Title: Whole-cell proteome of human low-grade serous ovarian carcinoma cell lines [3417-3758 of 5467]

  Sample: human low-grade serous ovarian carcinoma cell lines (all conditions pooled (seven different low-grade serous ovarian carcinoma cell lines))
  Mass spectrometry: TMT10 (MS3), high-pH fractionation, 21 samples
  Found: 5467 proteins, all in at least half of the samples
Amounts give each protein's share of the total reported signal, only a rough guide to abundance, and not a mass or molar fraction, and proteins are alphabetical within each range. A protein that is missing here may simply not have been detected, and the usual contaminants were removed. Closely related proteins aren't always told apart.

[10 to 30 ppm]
  AATF – Protein AATF [Q9NY61]
  ACACA – Acetyl-CoA carboxylase 1 [Q13085]
  ACAP2 – Arf-GAP with coiled-coil, ANK repeat and PH domain-containing protein 2 [Q15057]
  ACBD5 – Acyl-CoA-binding domain-containing protein 5 [Q5T8D3]
  ACSL5 – Long-chain-fatty-acid--CoA ligase 5 [Q9ULC5]
  ADPGK – ADP-dependent glucokinase [Q9BRR6]
  AFG2B – ATPase family gene 2 protein homolog B [Q9BVQ7]
  AK6 – Adenylate kinase isoenzyme 6 [Q9Y3D8]
  ALAD – Delta-aminolevulinic acid dehydratase [P13716]
  ALG2 – Alpha-1,3/1,6-mannosyltransferase ALG2 [Q9H553]
  ALG9 – Alpha-1,2-mannosyltransferase ALG9 [Q9H6U8]
  ALPP – Alkaline phosphatase, placental type [P05187]
  AMDHD2 – N-acetylglucosamine-6-phosphate deacetylase [Q9Y303]
  ANK1 – Ankyrin-1 [P16157]
  AP1G2 – AP-1 complex subunit gamma-like 2 [O75843]
  AP2S1 – AP-2 complex subunit sigma [P53680]
  APPL2 – DCC-interacting protein 13-beta [Q8NEU8]
  ARFIP2 – Arfaptin-2 [P53365]
  ARHGEF12 – Rho guanine nucleotide exchange factor 12 [Q9NZN5]
  ARHGEF28 – Rho guanine nucleotide exchange factor 28 [Q8N1W1]
  ARID2 – AT-rich interactive domain-containing protein 2 [Q68CP9]
  ARPC1A – Actin-related protein 2/3 complex subunit 1A [Q92747]
  ASAP2 – Arf-GAP with SH3 domain, ANK repeat and PH domain-containing protein 2 [O43150]
  ASPM – Abnormal spindle-like microcephaly-associated protein [Q8IZT6]
  ATG5 – Autophagy protein 5 [Q9H1Y0]
  ATP5MF – ATP synthase F(0) complex subunit f, mitochondrial [P56134]
  BABAM2 – BRISC and BRCA1-A complex member 2 [Q9NXR7]
  BAD – Bcl2-associated agonist of cell death [Q92934]
  BAG1 – BAG family molecular chaperone regulator 1 [Q99933]
  BAZ1A – Bromodomain adjacent to zinc finger domain protein 1A [Q9NRL2]
  BCAR3 – Breast cancer anti-estrogen resistance protein 3 [O75815]
  BIRC6 – Dual E2 ubiquitin-conjugating enzyme/E3 ubiquitin-protein ligase BIRC6 [Q9NR09]
  BNIP1 – Vesicle transport protein SEC20 [Q12981]
  BPGM – Bisphosphoglycerate mutase [P07738]
  C17orf75 – Protein Njmu-R1 [Q9HAS0]
  C8orf82 – UPF0598 protein C8orf82 [Q6P1X6]
  CAMSAP2 – Calmodulin-regulated spectrin-associated protein 2 [Q08AD1]
  CAPS – Calcyphosin [Q13938]
  CCDC50 – Coiled-coil domain-containing protein 50 [Q8IVM0]
  CCDC63 – Coiled-coil domain-containing protein 63 [Q8NA47]
  CCDC90B – Coiled-coil domain-containing protein 90B, mitochondrial [Q9GZT6]
  CDC42EP1 – Cdc42 effector protein 1 [Q00587]
  CDH6 – Cadherin-6 [P55285]
  CDK2 – Cyclin-dependent kinase 2 [P24941]
  CEP290 – Centrosomal protein of 290 kDa [O15078]
  CHD3 – Chromodomain-helicase-DNA-binding protein 3 [Q12873]
  CHLSN – Protein cholesin [Q9BRJ6]
  CHMP4A – Charged multivesicular body protein 4a [Q9BY43]
  CKS2 – Cyclin-dependent kinases regulatory subunit 2 [P33552]
  CLCA2 – Calcium-activated chloride channel regulator 2 [Q9UQC9]
  CLPB – Mitochondrial disaggregase [Q9H078]
  CLPTM1 – Putative lipid scramblase CLPTM1 [O96005]
  CMSS1 – Protein CMSS1 [Q9BQ75]
  CNOT10 – CCR4-NOT transcription complex subunit 10 [Q9H9A5]
  COL18A1 – Collagen alpha-1(XVIII) chain [P39060]
  COL4A2 – Collagen alpha-2(IV) chain [P08572]
  COMMD10 – COMM domain-containing protein 10 [Q9Y6G5]
  COQ5 – 2-methoxy-6-polyprenyl-1,4-benzoquinol methylase, mitochondrial [Q5HYK3]
  CPSF2 – Cleavage and polyadenylation specificity factor subunit 2 [Q9P2I0]
  CSNK1D – Casein kinase I isoform delta [P48730]
  CSTF1 – Cleavage stimulation factor subunit 1 [Q05048]
  CTDP1 – RNA polymerase II subunit A C-terminal domain phosphatase [Q9Y5B0]
  CUX1 – Homeobox protein cut-like 1 [P39880]
  CYFIP2 – Cytoplasmic FMR1-interacting protein 2 [Q96F07]
  CYP3A7 – Cytochrome P450 3A7 [P24462]
  DCAF8 – DDB1- and CUL4-associated factor 8 [Q5TAQ9]
  DCK – Deoxycytidine kinase [P27707]
  DDX20 – Probable ATP-dependent RNA helicase DDX20 [Q9UHI6]
  DDX28 – Probable ATP-dependent RNA helicase DDX28 [Q9NUL7]
  DDX51 – ATP-dependent RNA helicase DDX51 [Q8N8A6]
  DDX55 – ATP-dependent RNA helicase DDX55 [Q8NHQ9]
  DECR2 – Peroxisomal 2,4-dienoyl-CoA reductase [(3E)-enoyl-CoA-producing] [Q9NUI1]
  DEGS1 – Sphingolipid delta(4)-desaturase DES1 [O15121]
  DHTKD1 – 2-oxoadipate dehydrogenase complex component E1 [Q96HY7]
  DHX33 – ATP-dependent RNA helicase DHX33 [Q9H6R0]
  DHX37 – Probable ATP-dependent RNA helicase DHX37 [Q8IY37]
  DIMT1 – Dimethyladenosine transferase [Q9UNQ2]
  DNAJB6 – DnaJ homolog subfamily B member 6 [O75190]
  DNM1 – Dynamin-1 [Q05193]
  DOCK5 – Dedicator of cytokinesis protein 5 [Q9H7D0]
  ECSIT – Evolutionarily conserved signaling intermediate in Toll pathway, mitochondrial [Q9BQ95]
  EFHD1 – EF-hand domain-containing protein D1 [Q9BUP0]
  EHF – ETS homologous factor [Q9NZC4]
  EIPR1 – EARP and GARP complex-interacting protein 1 [Q53HC9]
  ELOVL1 – Very long chain fatty acid elongase 1 [Q9BW60]
  EMC3 – ER membrane protein complex subunit 3 [Q9P0I2]
  ERI1 – 3'-5' exoribonuclease 1 [Q8IV48]
  EXOSC3 – Exosome complex component RRP40 [Q9NQT5]
  EXOSC7 – Exosome complex component RRP42 [Q15024]
  FAF1 – FAS-associated factor 1 [Q9UNN5]
  FBXO2 – F-box only protein 2 [Q9UK22]
  FCF1 – rRNA-processing protein FCF1 homolog [Q9Y324]
  FEM1B – Protein fem-1 homolog B [Q9UK73]
  FGFR1OP2 – FGFR1 oncogene partner 2 [Q9NVK5]
  FMNL2 – Formin-like protein 2 [Q96PY5]
  FRG1 – Protein FRG1 [Q14331]
  FRMD5 – FERM domain-containing protein 5 [Q7Z6J6]
  FTL – Ferritin light chain [P02792]
  GALC – Galactocerebrosidase [P54803]
  GALNT3 – Polypeptide N-acetylgalactosaminyltransferase 3 [Q14435]
  GATC – Glutamyl-tRNA(Gln) amidotransferase subunit C, mitochondrial [O43716]
  GLA – Alpha-galactosidase A [P06280]
  GMEB2 – Glucocorticoid modulatory element-binding protein 2 [Q9UKD1]
  GNL3L – Guanine nucleotide-binding protein-like 3-like protein [Q9NVN8]
  GOSR1 – Golgi SNAP receptor complex member 1 [O95249]
  GPAA1 – GPI-anchor transamidase component GPAA1 [O43292]
  GRAMD2B – GRAM domain-containing protein 2B [Q96HH9]
  GSTP1 – Glutathione S-transferase P [P09211]
  GTF2E1 – General transcription factor IIE subunit 1 [P29083]
  GUSB – Beta-glucuronidase [P08236]
  H6PD – GDH/6PGL endoplasmic bifunctional protein [O95479]
  HDHD5 – Haloacid dehalogenase-like hydrolase domain-containing 5 [Q9BXW7]
  HEATR3 – HEAT repeat-containing protein 3 [Q7Z4Q2]
  HECTD3 – E3 ubiquitin-protein ligase HECTD3 [Q5T447]
  HMG20A – High mobility group protein 20A [Q9NP66]
  HMGCS1 – Hydroxymethylglutaryl-CoA synthase, cytoplasmic [Q01581]
  HYPK – Huntingtin-interacting protein K [Q9NX55]
  IFT27 – Intraflagellar transport protein 27 homolog [Q9BW83]
  IKBKB – Inhibitor of nuclear factor kappa-B kinase subunit beta [O14920]
  INA – Alpha-internexin [Q16352]
  INTS6 – Integrator complex subunit 6 [Q9UL03]
  ITFG1 – T-cell immunomodulatory protein [Q8TB96]
  ITM2B – Integral membrane protein 2B [Q9Y287]
  ITPK1 – Inositol-tetrakisphosphate 1-kinase [Q13572]
  KANSL1L – KAT8 regulatory NSL complex subunit 1-like protein [A0AUZ9]
  KDM2A – Lysine-specific demethylase 2A [Q9Y2K7]
  KDM5A – Lysine-specific demethylase 5A [P29375]
  KIF3A – Kinesin-like protein KIF3A [Q9Y496]
  KIF3B – Kinesin-like protein KIF3B [O15066]
  KLB – Beta-klotho [Q86Z14]
  KLC3 – Kinesin light chain 3 [Q6P597]
  KNOP1 – Lysine-rich nucleolar protein 1 [Q1ED39]
  L2HGDH – L-2-hydroxyglutarate dehydrogenase, mitochondrial [Q9H9P8]
  LAMTOR2 – Ragulator complex protein LAMTOR2 [Q9Y2Q5]
  LARP1B – La-related protein 1B [Q659C4]
  LIMD1 – LIM domain-containing protein 1 [Q9UGP4]
  LRATD2 – Protein LRATD2 [Q96KN1]
  LRRC1 – Leucine-rich repeat-containing protein 1 [Q9BTT6]
  LRRC58 – Leucine-rich repeat-containing protein 58 [Q96CX6]
  LSR – Lipolysis-stimulated lipoprotein receptor [Q86X29]
  LSS – Lanosterol synthase [P48449]
  MAD1L1 – Mitotic spindle assembly checkpoint protein MAD1 [Q9Y6D9]
  MAIP1 – m-AAA protease-interacting protein 1, mitochondrial [Q8WWC4]
  MAN2A1 – Alpha-mannosidase 2 [Q16706]
  MAPRE2 – Microtubule-associated protein RP/EB family member 2 [Q15555]
  MAX – Protein max [P61244]
  MBD1 – Methyl-CpG-binding domain protein 1 [Q9UIS9]
  MFAP1 – Microfibrillar-associated protein 1 [P55081]
  MIA3 – Transport and Golgi organization protein 1 homolog [Q5JRA6]
  MKRN2 – E3 ubiquitin-protein ligase makorin-2 [Q9H000]
  MMP14 – Matrix metalloproteinase-14 [P50281]
  MOCS2 – Molybdopterin synthase sulfur carrier subunit [O96033]
  MPDZ – Multiple PDZ domain protein [O75970]
  MPG – DNA-3-methyladenine glycosylase [P29372]
  MRI1 – Methylthioribose-1-phosphate isomerase [Q9BV20]
  MRPL50 – Large ribosomal subunit protein mL50 [Q8N5N7]
  MRPS11 – Small ribosomal subunit protein uS11m [P82912]
  MRPS21 – Small ribosomal subunit protein bS21m [P82921]
  MSH3 – DNA mismatch repair protein Msh3 [P20585]
  MST1R – Macrophage-stimulating protein receptor [Q04912]
  MSTO1 – Protein misato homolog 1 [Q9BUK6]
  MTAP – S-methyl-5'-thioadenosine phosphorylase [Q13126]
  MTIF3 – Translation initiation factor IF-3, mitochondrial [Q9H2K0]
  MUC4 – Mucin-4 [Q99102]
  MVB12A – Multivesicular body subunit 12A [Q96EY5]
  MYD88 – Myeloid differentiation primary response protein MyD88 [Q99836]
  MYO5C – Unconventional myosin-Vc [Q9NQX4]
  NAGLU – Alpha-N-acetylglucosaminidase [P54802]
  NAXD – ATP-dependent (S)-NAD(P)H-hydrate dehydratase [Q8IW45]
  NCLN – BOS complex subunit NCLN [Q969V3]
  NDC1 – Nucleoporin NDC1 [Q9BTX1]
  NDUFC2 – NADH dehydrogenase [ubiquinone] 1 subunit C2 [O95298]
  NEBL – Nebulette [O76041]
  NELFB – Negative elongation factor B [Q8WX92]
  NF2 – Merlin [P35240]
  NFATC2IP – NFATC2-interacting protein [Q8NCF5]
  NIPBL – Nipped-B-like protein [Q6KC79]
  NMD3 – 60S ribosomal export protein NMD3 [Q96D46]
  NMT2 – Glycylpeptide N-tetradecanoyltransferase 2 [O60551]
  NOL6 – Nucleolar protein 6 [Q9H6R4]
  NOTCH2 – Neurogenic locus notch homolog protein 2 [Q04721]
  NOVA2 – RNA-binding protein Nova-2 [Q9UNW9]
  NPM3 – Nucleoplasmin-3 [O75607]
  NSMCE3 – Non-structural maintenance of chromosomes element 3 homolog [Q96MG7]
  NUDT19 – Acyl-coenzyme A diphosphatase NUDT19 [A8MXV4]
  NUDT4 – Diphosphoinositol polyphosphate phosphohydrolase 2 [Q9NZJ9]
  OCLN – Occludin [Q16625]
  OGDHL – 2-oxoglutarate dehydrogenase-like, mitochondrial [Q9ULD0]
  OGFR – Opioid growth factor receptor [Q9NZT2]
  OPLAH – 5-oxoprolinase [O14841]
  OSGEP – tRNA N6-adenosine threonylcarbamoyltransferase [Q9NPF4]
  OXA1L – Mitochondrial inner membrane protein OXA1L [Q15070]
  PAIP2 – Polyadenylate-binding protein-interacting protein 2 [Q9BPZ3]
  PAK1IP1 – p21-activated protein kinase-interacting protein 1 [Q9NWT1]
  PAPOLA – Poly(A) polymerase alpha [P51003]
  PARP9 – Protein mono-ADP-ribosyltransferase PARP9 [Q8IXQ6]
  PCCA – Propionyl-CoA carboxylase alpha chain, mitochondrial [P05165]
  PCYT2 – Ethanolamine-phosphate cytidylyltransferase [Q99447]
  PDE4DIP – Myomegalin [Q5VU43]
  PDPK1 – 3-phosphoinositide-dependent protein kinase 1 [O15530]
  PFKFB2 – 6-phosphofructo-2-kinase/fructose-2,6-bisphosphatase 2 [O60825]
  PHACTR4 – Phosphatase and actin regulator 4 [Q8IZ21]
  PHLDA2 – Pleckstrin homology-like domain family A member 2 [Q53GA4]
  PIGK – GPI-anchor transamidase [Q92643]
  PIK3C3 – Phosphatidylinositol 3-kinase catalytic subunit type 3 [Q8NEB9]
  PIK3R4 – Phosphoinositide 3-kinase regulatory subunit 4 [Q99570]
  PIP4K2A – Phosphatidylinositol 5-phosphate 4-kinase type-2 alpha [P48426]
  PITHD1 – PITH domain-containing protein 1 [Q9GZP4]
  PLA2G15 – Lysosomal phospholipase A and acyltransferase [Q8NCC3]
  PLEKHA1 – Pleckstrin homology domain-containing family A member 1 [Q9HB21]
  POLDIP2 – Polymerase delta-interacting protein 2 [Q9Y2S7]
  POLG – DNA polymerase subunit gamma-1 [P54098]
  POLR2F – DNA-directed RNA polymerases I, II, and III subunit RPABC2 [P61218]
  PPIP5K2 – Inositol hexakisphosphate and diphosphoinositol-pentakisphosphate kinase 2 [O43314]
  PPP2R1B – Serine/threonine-protein phosphatase 2A 65 kDa regulatory subunit A beta isoform [P30154]
  PPP4C – Serine/threonine-protein phosphatase 4 catalytic subunit [P60510]
  PPP6C – Serine/threonine-protein phosphatase 6 catalytic subunit [O00743]
  PPTC7 – Protein phosphatase PTC7 homolog [Q8NI37]
  PRAF2 – PRA1 family protein 2 [O60831]
  PRKD2 – Serine/threonine-protein kinase D2 [Q9BZL6]
  PTCD1 – Pentatricopeptide repeat-containing protein 1, mitochondrial [O75127]
  PTGFRN – Prostaglandin F2 receptor negative regulator [Q9P2B2]
  PTPN6 – Tyrosine-protein phosphatase non-receptor type 6 [P29350]
  PYCARD – Apoptosis-associated speck-like protein containing a CARD [Q9ULZ3]
  RAB27A – Ras-related protein Rab-27A [P51159]
  RABAC1 – Prenylated Rab acceptor protein 1 [Q9UI14]
  RABEPK – Rab9 effector protein with kelch motifs [Q7Z6M1]
  RABGEF1 – Rab5 GDP/GTP exchange factor [Q9UJ41]
  RALGAPA2 – Ral GTPase-activating protein subunit alpha-2 [Q2PPJ7]
  RAMAC – RNA guanine-N7 methyltransferase activating subunit [Q9BTL3]
  RAPH1 – Ras-associated and pleckstrin homology domains-containing protein 1 [Q70E73]
  RASAL2 – Ras GTPase-activating protein nGAP [Q9UJF2]
  RBM33 – RNA-binding protein 33 [Q96EV2]
  RELCH – RAB11-binding protein RELCH [Q9P260]
  REPIN1 – DNA-binding protein REPIN1 [Q9BWE0]
  RER1 – Protein RER1 [O15258]
  RFK – Riboflavin kinase [Q969G6]
  RIF1 – Telomere-associated protein RIF1 [Q5UIP0]
  RING1 – E3 ubiquitin-protein ligase RING1 [Q06587]
  RNF113A – E3 ubiquitin-protein ligase RNF113A [O15541]
  RNF181 – E3 ubiquitin-protein ligase RNF181 [Q9P0P0]
  RNGTT – mRNA-capping enzyme [O60942]
  RPRD2 – Regulation of nuclear pre-mRNA domain-containing protein 2 [Q5VT52]
  RPS6KB1 – Ribosomal protein S6 kinase beta-1 [P23443]
  RRAGC – Ras-related GTP-binding protein C [Q9HB90]
  RRP36 – Ribosomal RNA processing protein 36 homolog [Q96EU6]
  RSL24D1 – Probable ribosome biogenesis protein RLP24 [Q9UHA3]
  RSRC2 – Arginine/serine-rich coiled-coil protein 2 [Q7L4I2]
  RTF2 – Replication termination factor 2 [Q9BY42]
  RWDD4 – RWD domain-containing protein 4 [Q6NW29]
  SAMD4B – Protein Smaug homolog 2 [Q5PRF9]
  SAP130 – Histone deacetylase complex subunit SAP130 [Q9H0E3]
  SAP30 – Histone deacetylase complex subunit SAP30 [O75446]
  SCAF11 – Protein SCAF11 [Q99590]
  SCAMP2 – Secretory carrier-associated membrane protein 2 [O15127]
  SCYL2 – SCY1-like protein 2 [Q6P3W7]
  SDAD1 – Protein SDA1 homolog [Q9NVU7]
  SEC24D – Protein transport protein Sec24D [O94855]
  SEC61A1 – Protein transport protein Sec61 subunit alpha isoform 1 [P61619]
  SEH1L – Nucleoporin SEH1 [Q96EE3]
  SERPINE1 – Plasminogen activator inhibitor 1 [P05121]
  SH3YL1 – SH3 domain-containing YSC84-like protein 1 [Q96HL8]
  SHOC2 – Leucine-rich repeat protein SHOC-2 [Q9UQ13]
  SHPK – Sedoheptulokinase [Q9UHJ6]
  SHROOM3 – Protein Shroom3 [Q8TF72]
  SHROOM4 – Protein Shroom4 [Q9ULL8]
  SKIC8 – Superkiller complex protein 8 [Q9GZS3]
  SLAIN2 – SLAIN motif-containing protein 2 [Q9P270]
  SLC12A4 – Solute carrier family 12 member 4 [Q9UP95]
  SLC44A1 – Choline transporter-like protein 1 [Q8WWI5]
  SLIT3 – Slit homolog 3 protein [O75094]
  SMPD4 – Sphingomyelin phosphodiesterase 4 [Q9NXE4]
  SNAP23 – Synaptosomal-associated protein 23 [O00161]
  SNX27 – Sorting nexin-27 [Q96L92]
  SOAT1 – Sterol O-acyltransferase 1 [P35610]
  SORBS1 – Sorbin and SH3 domain-containing protein 1 [Q9BX66]
  SPC25 – Kinetochore protein Spc25 [Q9HBM1]
  SPECC1L – Cytospin-A [Q69YQ0]
  SRBD1 – S1 RNA-binding domain-containing protein 1 [Q8N5C6]
  STAG2 – Cohesin subunit SA-2 [Q8N3U4]
  STAT5B – Signal transducer and activator of transcription 5B [P51692]
  STK11IP – Serine/threonine-protein kinase 11-interacting protein [Q8N1F8]
  STX6 – Syntaxin-6 [O43752]
  STX8 – Syntaxin-8 [Q9UNK0]
  SUZ12 – Polycomb protein SUZ12 [Q15022]
  SYNJ2BP – Synaptojanin-2-binding protein [P57105]
  SYVN1 – E3 ubiquitin-protein ligase synoviolin [Q86TM6]
  TAF10 – Transcription initiation factor TFIID subunit 10 [Q12962]
  TEAD1 – Transcriptional enhancer factor TEF-1 [P28347]
  TELO2 – Telomere length regulation protein TEL2 homolog [Q9Y4R8]
  TEX10 – Testis-expressed protein 10 [Q9NXF1]
  THUMPD3 – tRNA (guanine(6)-N(2))-methyltransferase THUMP3 [Q9BV44]
  TIMM10B – Mitochondrial import inner membrane translocase subunit Tim10 B [Q9Y5J6]
  TMF1 – TATA element modulatory factor [P82094]
  TMT1B – Thiol S-methyltransferase TMT1B [Q6UX53]
  TPBG – Trophoblast glycoprotein [Q13641]
  TPMT – Thiopurine S-methyltransferase [P51580]
  TPRKB – EKC/KEOPS complex subunit TPRKB [Q9Y3C4]
  TRAF2 – TNF receptor-associated factor 2 [Q12933]
  TRAF4 – TNF receptor-associated factor 4 [Q9BUZ4]
  TRAM1 – Translocating chain-associated membrane protein 1 [Q15629]
  TRIM26 – Tripartite motif-containing protein 26 [Q12899]
  TSC22D1 – TSC22 domain family protein 1 [Q15714]
  TSPYL5 – Testis-specific Y-encoded-like protein 5 [Q86VY4]
  TSSC4 – U5 small nuclear ribonucleoprotein TSSC4 [Q9Y5U2]
  TUBGCP3 – Gamma-tubulin complex component 3 [Q96CW5]
  TXNIP – Thioredoxin-interacting protein [Q9H3M7]
  UAP1L1 – UDP-N-acetylhexosamine pyrophosphorylase-like protein 1 [Q3KQV9]
  UBE2D1 – Ubiquitin-conjugating enzyme E2 D1 [P51668]
  UNG – Uracil-DNA glycosylase [P13051]
  URI1 – Unconventional prefoldin RPB5 interactor 1 [O94763]
  USF2 – Upstream stimulatory factor 2 [Q15853]
  USP43 – Ubiquitin carboxyl-terminal hydrolase 43 [Q70EL4]
  UTP23 – rRNA-processing protein UTP23 homolog [Q9BRU9]
  VAMP7 – Vesicle-associated membrane protein 7 [P51809]
  VAV2 – Guanine nucleotide exchange factor VAV2 [P52735]
  VGLL4 – Transcription cofactor vestigial-like protein 4 [Q14135]
  VMA12 – Vacuolar ATPase assembly protein VMA12 [Q8N511]
  VPS25 – Vacuolar protein-sorting-associated protein 25 [Q9BRG1]
  VPS39 – Vam6/Vps39-like protein [Q96JC1]
  VTI1B – Vesicle transport through interaction with t-SNAREs homolog 1B [Q9UEU0]
  WASHC5 – WASH complex subunit 5 [Q12768]
  WDHD1 – WD repeat and HMG-box DNA-binding protein 1 [O75717]
  WDR13 – WD repeat-containing protein 13 [Q9H1Z4]
  WDR45B – WD repeat domain phosphoinositide-interacting protein 3 [Q5MNZ6]
  WDR55 – WD repeat-containing protein 55 [Q9H6Y2]
  WRNIP1 – ATPase WRNIP1 [Q96S55]
  WWC1 – Protein KIBRA [Q8IX03]
  XPC – DNA repair protein complementing XP-C cells [Q01831]
  XPNPEP3 – Xaa-Pro aminopeptidase 3 [Q9NQH7]
  XPOT – Exportin-T [O43592]
  YIPF5 – Protein YIPF5 [Q969M3]
  ZBTB7A – Zinc finger and BTB domain-containing protein 7A [O95365]
  ZDHHC5 – Palmitoyltransferase ZDHHC5 [Q9C0B5]
  ZHX2 – Zinc fingers and homeoboxes protein 2 [Q9Y6X8]
  ZMAT2 – Zinc finger matrin-type protein 2 [Q96NC0]
  ZNF22 – Zinc finger protein 22 [P17026]
  ZNF24 – Zinc finger protein 24 [P17028]
  ZNF605 – Zinc finger protein 605 [Q86T29]
  ZNF706 – Zinc finger protein 706 [Q9Y5V0]
  ZNF800 – Zinc finger protein 800 [Q2TB10]
  ZNRD2 – Protein ZNRD2 [O60232]